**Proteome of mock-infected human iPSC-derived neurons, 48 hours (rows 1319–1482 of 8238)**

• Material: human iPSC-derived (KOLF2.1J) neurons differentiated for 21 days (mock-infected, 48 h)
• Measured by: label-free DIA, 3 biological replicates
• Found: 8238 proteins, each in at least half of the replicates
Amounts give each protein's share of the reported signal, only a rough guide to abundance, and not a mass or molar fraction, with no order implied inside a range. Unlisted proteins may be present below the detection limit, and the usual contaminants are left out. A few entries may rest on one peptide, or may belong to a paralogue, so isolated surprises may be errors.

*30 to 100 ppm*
{"Symbol": "AARSD1", "Name": "Alanyl-tRNA editing protein Aarsd1"}
{"Symbol": "ABHD16A", "Name": "Phosphatidylserine lipase ABHD16A"}
{"Symbol": "ABI2/ABI1", "Name": "Abl interactor 2"}
{"Symbol": "ACOT13", "Name": "Acyl-coenzyme A thioesterase 13"}
{"Symbol": "ACP2", "Name": "Lysosomal acid phosphatase"}
{"Symbol": "ACYP1", "Name": "Acylphosphatase-1"}
{"Symbol": "ADO", "Name": "2-aminoethanethiol dioxygenase"}
{"Symbol": "AFDN", "Name": "Afadin"}
{"Symbol": "AFG3L2", "Name": "Mitochondrial inner membrane m-AAA protease component AFG3L2"}
{"Symbol": "AKAP12", "Name": "A-kinase anchor protein 12"}
{"Symbol": "ALDH3A2", "Name": "Aldehyde dehydrogenase family 3 member A2"}
{"Symbol": "AP1S1/AP1S3/AP1S2", "Name": "AP-1 complex subunit sigma-1A"}
{"Symbol": "APP", "Name": "Amyloid-beta precursor protein"}
{"Symbol": "ARHGAP1", "Name": "Rho GTPase-activating protein 1"}
{"Symbol": "ARHGEF7", "Name": "Rho guanine nucleotide exchange factor 7"}
{"Symbol": "ARL1", "Name": "ADP-ribosylation factor-like protein 1"}
{"Symbol": "ARMCX3", "Name": "Armadillo repeat-containing X-linked protein 3"}
{"Symbol": "ARPC5", "Name": "Actin-related protein 2/3 complex subunit 5"}
{"Symbol": "ARPC5L", "Name": "Actin-related protein 2/3 complex subunit 5-like protein"}
{"Symbol": "ATAD3A", "Name": "ATPase family AAA domain-containing protein 3A"}
{"Symbol": "ATP5PD", "Name": "ATP synthase peripheral stalk subunit d, mitochondrial"}
{"Symbol": "BASP1", "Name": "Brain acid soluble protein 1"}
{"Symbol": "BIN1", "Name": "Myc box-dependent-interacting protein 1"}
{"Symbol": "BOLA2", "Name": "BolA-like protein 2"}
{"Symbol": "BPGM", "Name": "Bisphosphoglycerate mutase"}
{"Symbol": "BPHL", "Name": "Serine hydrolase BPHL"}
{"Symbol": "CAD", "Name": "Multifunctional protein CAD"}
{"Symbol": "CCDC124", "Name": "Coiled-coil domain-containing protein 124"}
{"Symbol": "CDC37", "Name": "Hsp90 co-chaperone Cdc37"}
{"Symbol": "CDC42BPB", "Name": "Serine/threonine-protein kinase MRCK beta"}
{"Symbol": "CDS2", "Name": "Phosphatidate cytidylyltransferase 2"}
{"Symbol": "CHMP4C/CHMP4B", "Name": "Charged multivesicular body protein 4c"}
{"Symbol": "CHORDC1", "Name": "Cysteine and histidine-rich domain-containing protein 1"}
{"Symbol": "COPS5", "Name": "COP9 signalosome complex subunit 5"}
{"Symbol": "CPSF6", "Name": "Cleavage and polyadenylation specificity factor subunit 6"}
{"Symbol": "CSNK1D/CSNK1E", "Name": "Casein kinase I isoform delta"}
{"Symbol": "CTPS2", "Name": "CTP synthase 2"}
{"Symbol": "CUL4B", "Name": "Cullin-4B"}
{"Symbol": "CUL5", "Name": "Cullin-5"}
{"Symbol": "DAZAP1", "Name": "DAZ-associated protein 1"}
{"Symbol": "DCTN3", "Name": "Dynactin subunit 3"}
{"Symbol": "DCTN6", "Name": "Dynactin subunit 6"}
{"Symbol": "DCXR", "Name": "L-xylulose reductase"}
{"Symbol": "DDX19A/DDX19B", "Name": "ATP-dependent RNA helicase DDX19A"}
{"Symbol": "DDX39A", "Name": "ATP-dependent RNA helicase DDX39A"}
{"Symbol": "DEK", "Name": "Protein DEK"}
{"Symbol": "DHRS7", "Name": "Dehydrogenase/reductase SDR family member 7"}
{"Symbol": "DIP2B", "Name": "Disco-interacting protein 2 homolog B"}
{"Symbol": "DLGAP4", "Name": "Disks large-associated protein 4"}
{"Symbol": "EIF3H", "Name": "Eukaryotic translation initiation factor 3 subunit H"}
{"Symbol": "EIF3L", "Name": "Eukaryotic translation initiation factor 3 subunit L"}
{"Symbol": "ENAH", "Name": "Protein enabled homolog"}
{"Symbol": "EPHX1", "Name": "Epoxide hydrolase 1"}
{"Symbol": "EPM2AIP1", "Name": "EPM2A-interacting protein 1"}
{"Symbol": "FAM171A2", "Name": "Protein FAM171A2"}
{"Symbol": "FARP1", "Name": "FERM, ARHGEF and pleckstrin domain-containing protein 1"}
{"Symbol": "FBL", "Name": "rRNA 2'-O-methyltransferase fibrillarin"}
{"Symbol": "FEN1", "Name": "Flap endonuclease 1"}
{"Symbol": "FKBP2", "Name": "Peptidyl-prolyl cis-trans isomerase FKBP2"}
{"Symbol": "FMNL2", "Name": "Formin-like protein 2"}
{"Symbol": "FMR1", "Name": "Fragile X messenger ribonucleoprotein 1"}
{"Symbol": "GABARAP/GABARAPL2/GABARAPL1", "Name": "Gamma-aminobutyric acid receptor-associated protein"}
{"Symbol": "GATD1", "Name": "Glutamine amidotransferase-like class 1 domain-containing protein 1"}
{"Symbol": "GFUS", "Name": "GDP-L-fucose synthase"}
{"Symbol": "GMPS", "Name": "GMP synthase [glutamine-hydrolyzing]"}
{"Symbol": "GNA11", "Name": "Guanine nucleotide-binding protein subunit alpha-11"}
{"Symbol": "GPD1L", "Name": "Glycerol-3-phosphate dehydrogenase 1-like protein"}
{"Symbol": "GPRIN1", "Name": "G protein-regulated inducer of neurite outgrowth 1"}
{"Symbol": "GSPT2", "Name": "Eukaryotic peptide chain release factor GTP-binding subunit ERF3B"}
{"Symbol": "GTPBP1", "Name": "GTP-binding protein 1"}
{"Symbol": "GUK1", "Name": "Guanylate kinase"}
{"Symbol": "HADH", "Name": "Hydroxyacyl-coenzyme A dehydrogenase, mitochondrial"}
{"Symbol": "HDAC6", "Name": "Protein deacetylase HDAC6"}
{"Symbol": "HIBCH", "Name": "3-hydroxyisobutyryl-CoA hydrolase, mitochondrial"}
{"Symbol": "HSPA4L", "Name": "Heat shock 70 kDa protein 4L"}
{"Symbol": "IDI1", "Name": "Isopentenyl-diphosphate Delta-isomerase 1"}
{"Symbol": "INPP4A", "Name": "Inositol polyphosphate-4-phosphatase type I A"}
{"Symbol": "INS/INS-IGF2", "Name": "Insulin"}
{"Symbol": "KHSRP", "Name": "Far upstream element-binding protein 2"}
{"Symbol": "KIF21B", "Name": "Kinesin-like protein KIF21B"}
{"Symbol": "KIF3A", "Name": "Kinesin-like protein KIF3A"}
{"Symbol": "LRP1", "Name": "Prolow-density lipoprotein receptor-related protein 1"}
{"Symbol": "LSM8", "Name": "U6 snRNA-associated Sm-like protein LSm8"}
{"Symbol": "LTA4H", "Name": "Leukotriene A-4 hydrolase"}
{"Symbol": "MAP2K1", "Name": "Dual specificity mitogen-activated protein kinase kinase 1"}
{"Symbol": "MPP2", "Name": "MAGUK p55 subfamily member 2"}
{"Symbol": "NDUFA10", "Name": "NADH dehydrogenase [ubiquinone] 1 alpha subcomplex subunit 10, mitochondrial"}
{"Symbol": "NDUFA12", "Name": "NADH dehydrogenase [ubiquinone] 1 alpha subcomplex subunit 12"}
{"Symbol": "NEDD8", "Name": "Ubiquitin-like protein NEDD8"}
{"Symbol": "NLGN2", "Name": "Neuroligin-2"}
{"Symbol": "NOVA2", "Name": "RNA-binding protein Nova-2"}
{"Symbol": "NRBP1", "Name": "Nuclear receptor-binding protein"}
{"Symbol": "NXN", "Name": "Nucleoredoxin"}
{"Symbol": "OGT", "Name": "UDP-N-acetylglucosamine--peptide N-acetylglucosaminyltransferase 110 kDa subunit"}
{"Symbol": "OSTC", "Name": "Oligosaccharyltransferase complex subunit OSTC"}
{"Symbol": "PAIP1", "Name": "Polyadenylate-binding protein-interacting protein 1"}
{"Symbol": "PANK4", "Name": "4'-phosphopantetheine phosphatase"}
{"Symbol": "PAPSS1", "Name": "Bifunctional 3'-phosphoadenosine 5'-phosphosulfate synthase 1"}
{"Symbol": "PBDC1", "Name": "Protein PBDC1"}
{"Symbol": "PDXK", "Name": "Pyridoxal kinase"}
{"Symbol": "PITPNA", "Name": "Phosphatidylinositol transfer protein alpha isoform"}
{"Symbol": "PLPBP", "Name": "Pyridoxal phosphate homeostasis protein"}
{"Symbol": "PMVK", "Name": "Phosphomevalonate kinase"}
{"Symbol": "PPP1CC", "Name": "Serine/threonine-protein phosphatase PP1-gamma catalytic subunit"}
{"Symbol": "PPP1R18", "Name": "Phostensin"}
{"Symbol": "PPP2R5C", "Name": "Serine/threonine-protein phosphatase 2A 56 kDa regulatory subunit gamma isoform"}
{"Symbol": "PRKCA", "Name": "Protein kinase C alpha type"}
{"Symbol": "PSMD5", "Name": "26S proteasome non-ATPase regulatory subunit 5"}
{"Symbol": "PTGR1", "Name": "Prostaglandin reductase 1"}
{"Symbol": "PTP4A2", "Name": "Protein tyrosine phosphatase type IVA 2"}
{"Symbol": "RAB23", "Name": "Ras-related protein Rab-23"}
{"Symbol": "RAB3GAP2", "Name": "Rab3 GTPase-activating protein non-catalytic subunit"}
{"Symbol": "RANBP6", "Name": "Ran-binding protein 6"}
{"Symbol": "REEP2", "Name": "Receptor expression-enhancing protein 2"}
{"Symbol": "RET", "Name": "Proto-oncogene tyrosine-protein kinase receptor Ret"}
{"Symbol": "RHOT1", "Name": "Mitochondrial Rho GTPase 1"}
{"Symbol": "RIC8B/RIC8A", "Name": "Chaperone Ric-8B"}
{"Symbol": "RNMT", "Name": "mRNA cap guanine-N(7) methyltransferase"}
{"Symbol": "RPL36AL/RPL36A", "Name": "Ribosomal protein eL42-like"}
{"Symbol": "RPS15", "Name": "Small ribosomal subunit protein uS19"}
{"Symbol": "RSU1", "Name": "Ras suppressor protein 1"}
{"Symbol": "SACM1L", "Name": "Phosphatidylinositol-3-phosphatase SAC1"}
{"Symbol": "SAE1", "Name": "SUMO-activating enzyme subunit 1"}
{"Symbol": "SART3", "Name": "Spliceosome associated factor 3, U4/U6 recycling protein"}
{"Symbol": "SEC24C", "Name": "Protein transport protein Sec24C"}
{"Symbol": "SEC63", "Name": "Translocation protein SEC63 homolog"}
{"Symbol": "SERINC1", "Name": "Serine incorporator 1"}
{"Symbol": "SH3GL1/SH3GL2", "Name": "Endophilin-A2"}
{"Symbol": "SIRT2", "Name": "NAD-dependent protein deacetylase sirtuin-2"}
{"Symbol": "SLC18A3", "Name": "Vesicular acetylcholine transporter"}
{"Symbol": "SLC1A4", "Name": "Neutral amino acid transporter A"}
{"Symbol": "SMARCC2", "Name": "SWI/SNF complex subunit SMARCC2"}
{"Symbol": "SNX30", "Name": "Sorting nexin-30"}
{"Symbol": "SNX6", "Name": "Sorting nexin-6"}
{"Symbol": "SORD", "Name": "Sorbitol dehydrogenase"}
{"Symbol": "SRP68", "Name": "Signal recognition particle subunit SRP68"}
{"Symbol": "STRIP1", "Name": "Striatin-interacting protein 1"}
{"Symbol": "STT3A", "Name": "Dolichyl-diphosphooligosaccharide--protein glycosyltransferase subunit STT3A"}
{"Symbol": "STX12", "Name": "Syntaxin-12"}
{"Symbol": "SUPT16H", "Name": "FACT complex subunit SPT16"}
{"Symbol": "TBC1D10B", "Name": "TBC1 domain family member 10B"}
{"Symbol": "TBC1D24", "Name": "TBC1 domain family member 24"}
{"Symbol": "TBCA", "Name": "Tubulin-specific chaperone A"}
{"Symbol": "TECR", "Name": "Very-long-chain enoyl-CoA reductase"}
{"Symbol": "TFCP2/UBP1", "Name": "Alpha-globin transcription factor CP2"}
{"Symbol": "THRAP3", "Name": "Thyroid hormone receptor-associated protein 3"}
{"Symbol": "TM7SF2", "Name": "Delta(14)-sterol reductase TM7SF2"}
{"Symbol": "TMEM43", "Name": "Transmembrane protein 43"}
{"Symbol": "TNKS1BP1", "Name": "182 kDa tankyrase-1-binding protein"}
{"Symbol": "TPD52L2", "Name": "Tumor protein D54"}
{"Symbol": "TPM3", "Name": "Tropomyosin alpha-3 chain"}
{"Symbol": "TRMT10C", "Name": "tRNA methyltransferase 10 homolog C"}
{"Symbol": "TSN", "Name": "Translin"}
{"Symbol": "TUT4", "Name": "Terminal uridylyltransferase 4"}
{"Symbol": "TXNDC5", "Name": "Thioredoxin domain-containing protein 5"}
{"Symbol": "UBASH3B", "Name": "Ubiquitin-associated and SH3 domain-containing protein B"}
{"Symbol": "UBE2O", "Name": "(E3-independent) E2 ubiquitin-conjugating enzyme"}
{"Symbol": "UPF1", "Name": "Regulator of nonsense transcripts 1"}
{"Symbol": "UQCRQ", "Name": "Cytochrome b-c1 complex subunit 8"}
{"Symbol": "VAC14", "Name": "Protein VAC14 homolog"}
{"Symbol": "VAPB", "Name": "Vesicle-associated membrane protein-associated protein B/C"}
{"Symbol": "VPS25", "Name": "Vacuolar protein-sorting-associated protein 25"}
{"Symbol": "VPS45", "Name": "Vacuolar protein sorting-associated protein 45"}
{"Symbol": "ZNF207", "Name": "BUB3-interacting and GLEBS motif-containing protein ZNF207"}